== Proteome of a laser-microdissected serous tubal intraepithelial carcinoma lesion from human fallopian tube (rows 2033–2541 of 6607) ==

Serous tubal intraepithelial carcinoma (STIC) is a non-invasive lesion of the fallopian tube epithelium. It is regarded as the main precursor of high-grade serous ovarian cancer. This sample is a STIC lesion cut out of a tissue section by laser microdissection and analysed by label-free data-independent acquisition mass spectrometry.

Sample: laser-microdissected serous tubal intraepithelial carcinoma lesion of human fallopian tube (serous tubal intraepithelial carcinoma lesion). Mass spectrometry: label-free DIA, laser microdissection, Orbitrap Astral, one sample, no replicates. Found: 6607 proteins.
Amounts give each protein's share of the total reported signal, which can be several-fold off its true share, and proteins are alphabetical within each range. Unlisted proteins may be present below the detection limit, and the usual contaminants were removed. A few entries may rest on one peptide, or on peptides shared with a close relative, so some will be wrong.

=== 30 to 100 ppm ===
- A1BG
- AAK1
- ABCB7
- ACACA
- ACOX1
- ACSL1
- ACSL3
- ADAM10
- ADAM17
- AFG2A
- AGPAT1
- AGPAT3
- AGPS
- AGR3
- AHCTF1
- AHNAK2
- AKAP13
- ALDH1A1
- ALPL
- ANK1
- ANXA9
- AP1M2
- AP2A2
- AP3M1
- APEH
- APOB
- ARHGAP17
- ARHGEF12
- ARHGEF5
- ARID1A
- ARMC1
- ARPC1A
- ASCC3
- ASPSCR1
- ATAD5
- ATRX
- ATXN3
- BAK1
- BCS1L
- BMS1
- BRAT1
- BRPF1
- C1D
- C4A
- CAB39
- CAMSAP3
- CBR4
- CBX5
- CCDC12
- CCDC25
- CCNK
- CDC42
- CDH3
- CDK19
- CDK9
- CEBPZ
- CELSR2
- CENPA
- CFB
- CHD2
- CHD3
- CHMP3
- CHMP4A
- CHMP4C
- CHMP7
- CHP1
- CHPT1
- CIC
- CKMT1A
- CLPTM1L
- CLPX
- CLTB
- CLUH
- CMTR1
- CNOT10
- CNPY2
- COA6
- COL2A1
- COL6A1
- COPS2
- COPS7A
- COX6B1
- CRAT
- CRKL
- CROCC2
- CRYBG1
- CRYZL1
- CST3
- CSTF1
- CTNNA2
- CTU2
- CUL4A
- CXADR
- CYBRD1
- CYP1B1
- DAP
- DCDC1
- DCUN1D4
- DDX19B
- DDX54
- DDX60
- DERPC
- DIDO1
- DNAJA3
- DNAJB6
- DNAJC10
- DNAJC11
- DNAJC17
- DNAJC19
- DNASE2
- DNMT1
- DNTTIP2
- DPEP3
- DPF2
- DPM3
- DPY30
- DRG2
- DST
- DTD1
- DTX3L
- DUS2
- DUSP3
- EDC4
- EIF2A
- EIF2B3
- EIF3J
- EIF4G3
- EIPR1
- ELAPOR1
- ELMOD2
- ELOB
- ENY2
- EPHB2
- EPM2AIP1
- EPS8L3
- ERAP1
- ERBIN
- ERC1
- ERI3
- ERLEC1
- ERO1A
- ETHE1
- EXOC2
- EXOSC5
- F2
- FABP5
- FARP1
- FBLL1
- FBXO3
- FCGBP
- FDXR
- FGB
- FHL2
- FIBP
- FKBP9
- FLAD1
- FOXK1
- FTL
- FUT8
- GALNT4
- GATAD2B
- GATD3
- GCAT
- GCLM
- GGTLC1
- GLB1
- GMPR
- GNAQ
- GPALPP1
- GPD1L
- GPKOW
- GRB7
- GRWD1
- GSTA2
- GSTT1
- GTF2F1
- GTF3C1
- GTF3C3
- GTF3C4
- GTF3C5
- GYG1
- HBD
- HDHD2
- HEXA
- HEXIM1
- HIF1AN
- HINT3
- HIP1
- HMGN5
- HNMT
- HNRNPLL
- HRAS
- HS1BP3
- HSDL2
- HSPB8
- HTATIP2
- HTATSF1
- IFI35
- IFITM3
- IGKV3D-11/IGKV3-11
- IGKV4-1
- IGSF8
- IL21
- ILK
- INTS1
- INTS13
- INTS9
- IPO4
- ISCA1
- ITGA3
- ITGA6
- ITPK1
- JUNB
- KDM2A
- KDM5C
- KIAA1217
- KPNA6
- L2HGDH
- LAMTOR3
- LAMTOR4
- LDHAL6B
- LLGL1
- LMCD1
- LPP
- LRRC57
- LRRCC1
- LSM12
- LSM7
- LSR
- LSS
- MAP7
- MAPK1
- MAPK14
- MCM2
- MCM6
- MED23
- MED4
- MIA3
- MIOS
- MNAT1
- MOB4
- MORC2
- MOV10
- MPG
- MPST
- MRPL10
- MRPL13
- MRPL21
- MRPL3
- MRPL45
- MRPL53
- MRPS16
- MRPS9
- MRTO4
- MSRB2
- MT-CO1
- MT-ND2
- MTARC1
- MTCH1
- MTHFD1L
- MTHFD2
- MTIF2
- MTMR2
- MUC1
- MVD
- MYO1D
- MYO6
- NAA25
- NAA50
- NAE1
- NCK1
- NCLN
- NCOR1
- NDUFA12
- NDUFA2
- NECTIN2
- NEK9
- NEMF
- NES
- NFKB1
- NHLRC2
- NIF3L1
- NIPBL
- NOB1
- NOC3L
- NOL6
- NOP10
- NPC2
- NPEPL1
- NPR1
- NR2F6
- NRBP1
- NSDHL
- NUCB1
- NUDCD2
- NUDCD3
- NUDT16
- NUDT16L1
- NUDT4
- NUP43
- OCLN
- OGFR
- OGN
- ORC5
- OSBPL3
- PAPOLA
- PARN
- PARVA
- PBRM1
- PCCB
- PDP1
- PEA15
- PFDN2
- PHC2
- PHF2
- PHF23
- PHRF1
- PI4KA
- PIGS
- PIGT
- PIK3C2A
- PIN1
- PIP4K2C
- PKHD1
- PKP4
- PLD3
- PLEKHA5
- PLEKHA7
- PLEKHF1
- PLLP
- PLPBP
- PM20D2
- PNPO
- POGK
- POLD3
- POLR1C
- POLR2C
- POP4
- PPIE
- PPP1R12A
- PPP1R13L
- PPP1R21
- PPP1R8
- PPP2R5D
- PPP4R3B
- PPP5C
- PQBP1
- PRKAR1B
- PRP4K
- PRR4
- PRRC2C
- PRUNE1
- PTBP3
- PTCD3
- PTDSS1
- PTER
- PTK2
- PTPN23
- PTPRK
- PUS1
- PYCARD
- RAB35
- RAB8A
- RABGGTA
- RAP1A
- RBM28
- RBM33
- RBM7
- RDX
- REPS1
- RFX1
- RHEB
- RIC8A
- RIOX1
- RIOX2
- RNF25
- RNF40
- RPL36A
- RPL7L1
- RPP30
- RPS19BP1
- RRAS
- RRP15
- RTF1
- S100A8
- SAP18
- SCAF1
- SCAF11
- SCAMP4
- SCRN1
- SEMA4C
- SF3A2
- SGPL1
- SGPP1
- SH3BGRL2
- SHMT1
- SIAE
- SIRT5
- SLC27A3
- SLC34A2
- SLC39A11
- SLC39A14
- SLC3A2
- SLC44A2
- SMARCA1
- SMPD4
- SMYD5
- SNAP23
- SNRNP27
- SNRPGP15/SNRPG
- SNX4
- SORBS1
- SPCS2
- SPOUT1
- SPRYD4
- SRP68
- SRSF4
- SS18
- STAG1
- STARD9
- STAT5A
- STAU1
- STEAP3
- STIM1
- STK24
- STMN2
- STUB1
- STX5
- SUGP2
- SUMF2
- SURF4
- SYK
- TANC2
- TAP1
- TASOR
- TBC1D9B
- TBCD
- TECR
- TFIP11
- TIMM22
- TIPRL
- TJP2
- TK2
- TLE1
- TMA16
- TMC4
- TMEM165
- TMLHE
- TMOD3
- TMT1A
- TMX2
- TMX4
- TNPO2
- TNS3
- TOLLIP
- TOMM5
- TOR1A
- TP53BP2
- TPM1
- TPMT
- TPP1
- TRIM2
- TRIP12
- TRMT112
- TRNT1
- TRRAP
- TSC22D4
- TTC1
- TUBB3
- TUBGCP4
- TWF2
- TYMP
- UBE2K
- UBE2T
- UBE3C
- UBE4B
- UCHL1
- UFD1
- URB2
- USP10
- USP40
- USP43
- UTP4
- VAMP2
- VASP
- VAV2
- VEZF1
- VPS25
- VPS37C
- VPS4A
- VRK1
- WASF2
- WDFY1
- WDR11
- WDR3
- WDR46
- WDR70
- WDR91
- WIPI2
- WIZ
- WNK1
- WT1
- XPC
- XPNPEP1
- ZC3H14
- ZC3H15
- ZMAT2
- ZMIZ1
- ZMYM4